**Dnm3 (Dynamin-3), Mus musculus**

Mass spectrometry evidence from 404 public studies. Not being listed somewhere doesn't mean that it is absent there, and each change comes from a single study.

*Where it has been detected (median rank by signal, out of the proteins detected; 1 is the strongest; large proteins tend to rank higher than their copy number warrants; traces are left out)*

- thalamus: #240 of 5200 (2 studies, 160 to 310)
- ventral tegmental area: #230 of 3200 (1 study)
- midbrain: #350 of 5100 (1 study)
- hypothalamus: #320 of 3900 (9 studies, middle half 180 to 320)
- kidney glomerulus: #480 of 8800 (1 study)
- hippocampal neurons: #440 of 7300 (2 studies, 110 to 780)
- corpus callosum: #410 of 5100 (2 studies, 360 to 470)
- neural retina: #460 of 6200 (2 studies, 440 to 480)
- striatum: #450 of 4700 (11 studies, middle half 400 to 500)
- brain: #440 of 4400 (46 studies, middle half 260 to 590)
- prefrontal cortex: #540 of 5600 (4 studies, 340 to 680)
- retina: #400 of 3100 (15 studies, middle half 220 to 530)
- cerebral cortex: #500 of 4400 (16 studies, middle half 360 to 720)
- medial forebrain bundle: #300 of 1500 (1 study)
- cerebellum: #500 of 3500 (12 studies, middle half 200 to 680)
- brainstem: #600 of 5000 (2 studies, 510 to 700)
- spinal cord: #520 of 3300 (6 studies, 300 to 910)
- ventral mesencephalon: #350 of 1500 (1 study)
- peripheral nerve: #510 of 2900 (1 study)
- caudate putamen: #360 of 1500 (1 study)
- dorsal root ganglion: #850 of 7900 (3 studies, 510 to 1000)
- cultured hippocampal neurons: #640 of 4400 (1 study)
- cortical neurons (Mus musculus with West Nile virus): #680 of 4800 (1 study)
- cortical neurons: #680 of 4900 (7 studies, 260 to 1300)
- cortex: #570 of 3400 (4 studies, 200 to 930)
- adipose tissue: #820 of 6500 (1 study)
- hippocampus: #680 of 4100 (45 studies, middle half 470 to 910)
- mixed forebrain culture: #620 of 3300 (1 study)
- medial prefrontal cortex: #530 of 2400 (1 study)
- J774A.1 cells (Mus musculus with Mycobacterium smegmatis): #220 of 390 (1 study)
- Purkinje cells: #580 of 2600 (1 study)
- primary neurons: #1100 of 9200 (1 study)
- forebrain: #780 of 4700 (2 studies, 490 to 1100)
- hippocampal CA pyramidal cell layer: #730 of 3800 (1 study)
- nucleus accumbens: #490 of 1700 (4 studies, 360 to 610)
- sciatic nerve: #890 of 5500 (6 studies, 490 to 1400)
- motor cortex: #560 of 2100 (1 study)
- frontal cortex: #810 of 4200 (3 studies, 540 to 1200)
- forearm bone: #1000 of 6400 (1 study)
- dentate gyrus granule cell layer: #840 of 3700 (1 study)
- calvaria: #970 of 4600 (1 study)
- cortico-hippocampal neurons: #940 of 3800 (1 study)
- mast cells: #1200 of 6600 (1 study)
- femur: #1200 of 6200 (1 study)
- olfactory bulb: #940 of 3600 (3 studies, 740 to 1300)
- glomeruli: #1600 of 9700 (1 study)
- spinal cord macrophages: #1400 of 8400 (1 study)
- microglia: #1200 of 6000 (6 studies, 440 to 4000)
- stomach: #1400 of 7700 (3 studies, 1200 to 3700)
- pelvis: #1300 of 6100 (1 study)
- cerebral microvessels: #790 of 2300 (1 study)
- muscle stem cells: #1400 of 6900 (1 study)
- NIH-3T3 cells: #1500 of 6800 (3 studies, 790 to 3400)
- bone marrow: #1500 of 6200 (3 studies, 1100 to 1500)
- lung adenocarcinoma cells: #1500 of 5500 (1 study)
- bEnd.3 cells: #1500 of 5300 (2 studies, 770 to 2100)
- circle of Willis: #1300 of 4000 (1 study)
- suprachiasmatic nucleus: #800 of 1500 (1 study)
- lung: #1700 of 6300 (11 studies, middle half 1200 to 2500)
- IMG microglial cells: #1800 of 7700 (2 studies, 1600 to 2100)
- Th17 cells: #1200 of 3100 (1 study)
- gonadal white adipocytes: #1900 of 7600 (1 study)
- mIMCD3 cells: #1600 of 5400 (1 study)
- small intestine: #1800 of 6900 (1 study)
- dentate gyrus: #1400 of 3800 (2 studies, 890 to 1800)
- CD8+ T cells: #1900 of 6800 (6 studies, 1000 to 5300)
- inhibitory forebrain neurons: #1400 of 3800 (1 study)
- astrocytes: #1900 of 6800 (2 studies, 1400 to 2500)
- neocortex: #1700 of 5100 (1 study)
- hepatoma cells: #2200 of 8600 (1 study)
- C2C12 cells: #1900 of 6100 (2 studies, 1300 to 2400)
- round spermatids: #1900 of 6100 (2 studies, 1500 to 2300)
- epididymal white adipose tissue: #1700 of 4800 (3 studies, 1300 to 2000)
- forebrain excitatory neurons: #1700 of 4700 (1 study)
- brain endothelial cells: #1600 of 4300 (5 studies, 1300 to 1800)
- aorta: #1700 of 4600 (2 studies, 1600 to 1900)
- soleus muscle: #1700 of 4200 (3 studies, 1200 to 2400)
- bone marrow-derived macrophages: #2000 of 5700 (2 studies, 1800 to 2100)
- ovary: #2300 of 7900 (1 study)
- hippocampal slice culture: #1100 of 1800 (1 study)
- testis: #2000 of 5900 (7 studies, 800 to 5800)
- tibialis anterior muscle: #1200 of 2000 (1 study)
- colon: #2400 of 7500 (5 studies, 1300 to 5100)
- intestine: #2500 of 7800 (2 studies, 1300 to 3700)
- quadriceps muscle: #1600 of 3100 (1 study)
- podocytes: #2100 of 5500 (2 studies, 1900 to 2400)
- Hepa 1-6 cells: #2600 of 7800 (1 study)
- brown adipose tissue: #2100 of 5300 (6 studies, 1500 to 4000)
- small intestine epithelium: #2100 of 4900 (1 study)
- Th2 cells: #2500 of 7200 (2 studies, 1500 to 3600)
- lens fiber cells: #1500 of 2400 (1 study)
- paw skin: #2500 of 6900 (2 studies, 2200 to 2900)
- liver: #2300 of 5700 (27 studies, middle half 1600 to 3100)
- alveolar macrophages: #1900 of 4000 (1 study)
- spleen T cells: #1800 of 3300 (1 study)
- skeletal muscle: #2100 of 4600 (5 studies, 1300 to 3000)
- pericytes: #2200 of 5000 (1 study)
- hematopoietic progenitor cells: #2500 of 6600 (1 study)
- glomerulus: #2700 of 7400 (2 studies, 1500 to 3800)
- left ventricle: #2200 of 5000 (2 studies, 1500 to 3000)
- spinal cord stem cell cultures: #2200 of 4900 (1 study)
- glomerular endothelial cells: #2100 of 4000 (1 study)
- lung tumor: #2500 of 5500 (1 study)
- macrophages: #2500 of 5500 (2 studies)
- pancreatic islets: #2900 of 7200 (4 studies, 1200 to 3400)
- spermatocytes: #2800 of 7000 (1 study)
- intestinal epithelial cells: #2900 of 7300 (1 study)
- bone marrow-derived dendritic cells: #1700 of 2600 (1 study)
- bone marrow-derived dendritic cells (Mus musculus with Murine coronavirus): #1800 of 2600 (1 study)
- gastrocnemius muscle: #2300 of 4300 (2 studies, 2000 to 2600)
- embryonic fibroblasts: #2900 of 6700 (9 studies, middle half 1600 to 3700)
- cortical GFP-negative cells: #2200 of 3900 (2 studies, 1600 to 2800)
- visceral adipose tissue: #3300 of 8700 (1 study)
- subcutaneous adipose tissue: #3300 of 8700 (1 study)
- J774A.1 cells: #2000 of 3200 (2 studies, 200 to 3800)
- cardiomyocytes: #2700 of 5500 (1 study)
- bone marrow neutrophils: #2400 of 4100 (2 studies, 2100 to 2700)
- activated splenocytes: #2600 of 5000 (1 study)
- spleen: #3200 of 7500 (9 studies, middle half 1900 to 3700)
- heart: #2700 of 4900 (9 studies, middle half 2100 to 3200)
- full-grown oocytes: #2500 of 4200 (1 study)
- primary myoblasts: #3000 of 6000 (1 study)
- colon (Mus musculus with Citrobacter rodentium): #2700 of 4700 (1 study)
- kidney: #3100 of 6000 (13 studies, middle half 2000 to 3500)
- tenocytes: #3100 of 6200 (1 study)
- immortalized bone marrow-derived macrophages: #3200 of 6300 (1 study)
- anterior presomitic mesoderm: #3500 of 7500 (1 study)
- cytotoxic T cells: #3300 of 6600 (1 study)
- γδT17 cells: #3200 of 6100 (1 study)
- cortical cultures (Mus musculus with Human alphaherpesvirus 1): #2600 of 4100 (1 study)
- LLC cells: #3000 of 5500 (1 study)
- embryo head: #3500 of 7400 (1 study)
- subcutaneous white adipose tissue: #3200 of 6100 (3 studies, 1000 to 3500)
- gonadal adipose tissue: #3300 of 6400 (1 study)
- cortical cultures: #2700 of 4200 (1 study)
- embryonic cerebral cortex: #3300 of 6200 (2 studies, 3200 to 3400)
- fetal liver HSPCs: #2600 of 3800 (1 study)
- spermatogonia: #3600 of 7300 (1 study)
- diaphragm: #3300 of 6100 (1 study)
- neural stem cells: #3500 of 6500 (2 studies, 2700 to 4300)
- pancreas: #3800 of 7400 (2 studies, 3700 to 3800)
- large intestine: #3800 of 7300 (1 study)
- thymus: #4000 of 8000 (1 study)
- somites: #3900 of 7500 (1 study)
- heart left ventricle: #3200 of 5000 (1 study)
- peritoneal exudate cells: #3200 of 4700 (1 study)
- RAW264.7 cells: #3700 of 6200 (1 study)
- T cells: #3900 of 6500 (2 studies, 3700 to 4000)
- posterior presomitic mesoderm: #4100 of 7400 (1 study)
- cultured microglia: #4100 of 7000 (1 study)
- embryonic stem cells: #4100 of 7200 (5 studies, 1100 to 4900)
- B cells: #4200 of 7100 (2 studies, 3300 to 5000)
- hippocampal graft (Homo sapiens with Mus musculus): #4400 of 7600 (1 study)
- neural progenitor cells: #4300 of 6300 (1 study)
- blood progenitor cells: #5000 of 8300 (1 study)
- pluripotent stem cells: #4700 of 7000 (1 study)
- BV-2 cells: #5400 of 8100 (1 study)

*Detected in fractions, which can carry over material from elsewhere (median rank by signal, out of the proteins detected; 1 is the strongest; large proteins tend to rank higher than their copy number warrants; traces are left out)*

- striatum, synaptosomes: #77 of 7800 (1 study)
- cortical neurons, membranes: #120 of 2100 (1 study)
- cerebral cortex, synaptic fraction: #120 of 1700 (1 study)
- brain, synaptoneurosomes: #240 of 4300 (1 study)
- brain, membranes: #250 of 3900 (3 studies, 190 to 280)
- brain, synaptic vesicles: #260 of 3100 (1 study)
- brain and spinal cord, myelin: #340 of 4400 (1 study)
- brain, myelin: #200 of 1300 (2 studies, 110 to 290)
- cerebral cortex, synaptosomes: #480 of 6400 (2 studies, 420 to 540)
- cerebral cortex, synaptoneurosomes: #460 of 5500 (2 studies, 370 to 540)
- brain, synaptosomes: #280 of 1800 (1 study)
- retina, membranes: #350 of 2600 (2 studies, 150 to 550)
- hippocampus, FACS-sorted mossy fiber synaptosomes: #390 of 2400 (1 study)
- synaptosomes: #450 of 3000 (1 study)
- spinal cord, insoluble fraction: #510 of 3800 (1 study)
- inferior colliculus, synaptosome-enriched P2 fraction: #610 of 4700 (1 study)
- hippocampus, synaptosomes: #640 of 4800 (5 studies, 100 to 800)
- cerebral cortex, cytosol: #850 of 8200 (1 study)
- cerebellum, synaptic membranes: #550 of 3000 (1 study)
- striatum synaptosomes, synaptosomes: #550 of 2500 (1 study)
- hippocampus, P2 membrane fraction: #590 of 2900 (1 study)
- brain, mitochondria: #580 of 2700 (2 studies, 550 to 600)
- striatum, synaptic membranes: #590 of 2700 (2 studies, 530 to 660)
- hippocampus, cytosol: #1000 of 7800 (1 study)
- lung, nuclear extract: #1100 of 7400 (1 study)
- brain endothelial cells, extracellular vesicles: #890 of 4900 (1 study)
- brain, extracellular vesicles: #700 of 2900 (2 studies, 580 to 820)
- frontal cortex, synaptosomes: #720 of 2800 (1 study)
- tail tendon, soluble fraction: #740 of 2600 (1 study)
- retina photoreceptor segments, photoreceptor segments: #840 of 3000 (1 study)
- C2C12 cells, cytoplasm: #1300 of 6900 (1 study)
- cortical neuron neurites, neurites: #1000 of 4500 (1 study)
- small intestinal epithelial cells, membranes: #1400 of 6400 (1 study)
- liver, nuclear extract: #1600 of 6500 (1 study)
- gonadal white adipocytes, culture medium: #1600 of 6900 (1 study)
- mesothelial cells, membranes: #1700 of 6000 (1 study)
- cortical neuron soma, soma: #1700 of 5800 (1 study)

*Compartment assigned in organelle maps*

- plasma membrane (UniProt gives cytoplasm and cytoskeleton): cortical neurons

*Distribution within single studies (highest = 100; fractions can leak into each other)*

- brain 100, kidney 16, liver 13
- brain 100, liver 20, kidney 16
- brain 100, bone marrow 20, spleen 17, lung 12, down to heart 5
- dorsal spinal cord 100, sciatic nerve 56, dorsal root ganglion 53, paw skin 14
- fractions of neural stem cells: nucleus 100, whole 50, cytosol 34
- tectum 100, striatum 84, cerebellum 75, frontal cortex 69, down to hippocampus 49

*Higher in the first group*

- TLR9 ligand added vs none, in wild-type B cells stimulated with anti-IgM and anti-CD40, in splenic CD23+ B cells from mice, purified and stimulated in vitro: 1.5× (n=4)
- TLR9 ligand added vs none, in Rock1 knockout B cells stimulated with anti-IgM and anti-CD40, in splenic CD23+ B cells from mice, purified and stimulated in vitro: 1.5× (n=4)
- Compound 27 Elovl1 inhibitor (7 days) vs vehicle, in membrane fraction of bone marrow cells from INR leukemic mice co-cultured with bone marrow endothelial cells: 1.9× (n=3)
- Fa2h knockout vs wild type, at 13 months of age, in myelin purified from brains of mice: 1.5× (n=3)
- 4 weeks vs 1 week of age, in brain of C57BL/6J mice: 2.1× (n=9)
- 3 months vs 1 month old, wild type, in crude synaptic vesicle fraction from brains of mice: 1.4× (n=3)
- Tmed6 knockdown vs control, in mouse MIN6 pancreatic beta-cells: 1.6× (n=4)
- E15.5 vs E14, in neocortex lysate of CD-1 mice: 2.4× (n=3)
- P0 vs E17, in neocortex lysate of CD-1 mice: 1.9× (n=3)
- E17 vs E15.5, in polysome fraction from neocortex of CD-1 mice: 2.6× (n=3)

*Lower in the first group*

- activated vs naive, in primary B cells from mouse lymph nodes: 2.6× (n=3)
- anti-CD40 + IL-4 (40 h) vs naive, in B cells purified from lymph nodes of adult C57BL/6 mice: 3.8× (n=3)
- anti-IgM + anti-CD40 (40 h) vs naive, in B cells purified from lymph nodes of adult C57BL/6 mice: 1.8× (n=3)
- anti-IgM + anti-CD40 + IL-4 (40 h) vs naive, in B cells purified from lymph nodes of adult C57BL/6 mice: 2.6× (n=3)
- anti-IgM + IL-4 (40 h) vs naive, in B cells purified from lymph nodes of adult C57BL/6 mice: 3.7× (n=3)
- CD3/CD28 stimulation for 48 h vs not stimulated, Foxk1 knockout, in CD8+ T cells from wild-type mice: 1.8× (n=4)
- CYLD-deficient vs wild-type, day 4 of reprogramming, in mouse embryonic fibroblasts and early iPSC colonies during reprogramming with Yamanaka factors: 1.8× (n=3)
- bleomycin-induced fibrosis at day 28 vs healthy day 0, in lung tissue of mice: 1.9× (n=4)
- spared nerve injury vs sham surgery, 14 days after, in sciatic nerve of 4-week-old male mice: 1.5× (n=6)

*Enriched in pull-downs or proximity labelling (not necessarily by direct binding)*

- BIN1 isoform 1-TurboID vs cytosolic TurboID proximity labeling, in streptavidin pull-downs of TurboID-biotinylated proteins from hippocampus-cortex of adult C57BL/6J mice expressing TurboID in neurons after 5 days of biotin in drinking water: 2.9× (n=9)
- APEX2 labeling vs APEX2-negative control, in streptavidin pull-downs from striatum of adult mice with APEX2 expressed in dopaminergic neurons: 5.7× (n=4)

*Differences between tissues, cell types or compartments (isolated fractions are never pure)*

- brain capillary fraction vs whole brain lysate, in Mus musculus: 3× lower (n=4)
- isolated brain endothelial cells vs full brain tissue, in Mus musculus: 3.4× lower (n=4)
- cerebellum vs hippocampus, males, in Mus musculus synaptic membranes: 1.9× higher (n=4)
- dorsal spinal cord vs dorsal root ganglia, in Mus musculus: 1.9× higher (n=6)
- villi vs crypts, both pair-fed, in Mus musculus: 1.7× higher (n=7)
- kidney vs brain, in Mus musculus: 6.3× lower (n=2)
- kidney vs brain, in Mus musculus: 6.2× lower (n=2)
- kidney vs liver, ZT4, in Mus musculus nuclear extract: 1.8× lower (n=3)
- liver vs brain, in Mus musculus: 7.7× lower (n=2)
- liver vs brain, in Mus musculus: 5× lower (n=2)
- nucleus vs whole cell input, in mouse neural stem cells: 2× higher (n=4)
- nucleus vs cytosol, in mouse neural stem cells: 2.8× higher (n=4)
- outer nuclear layer vs photoreceptor segments, in control mice, in Mus musculus: 1.6× lower (n=6)

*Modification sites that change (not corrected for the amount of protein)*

- S763 phosphorylation (Q8BZ98): TrkC D240A;D242A knock-in vs wild type, in cortex of 4-6 week-old mice: 1.4× lower (n=4)
- S763 and/or S767 phosphorylation (Q8BZ98): P301S (PS19) tauopathy model vs wild type, in brain (anterior left hemisphere) of mice: 3.8× higher (n=4)
- Y596 phosphotyrosine (Q8BZ98): Fgfr2 lacking exon 18 vs full-length Fgfr2, in mouse NMuMG mammary epithelial cells stably expressing the indicated construct: 2× higher (n=3)